== AaeL_AAEL007565 (AAEL007565-PA), Aedes aegypti ==

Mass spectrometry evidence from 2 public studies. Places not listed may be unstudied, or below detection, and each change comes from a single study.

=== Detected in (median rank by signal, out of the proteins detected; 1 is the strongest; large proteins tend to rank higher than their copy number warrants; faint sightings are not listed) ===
• midgut [rank 620 of 2900 (1 study)]
• Aag-2 cells (Aedes aegypti with Chikungunya virus) [rank 530 of 1300 (1 study)]
• Aag-2 cells [rank 580 of 1400 (1 study)]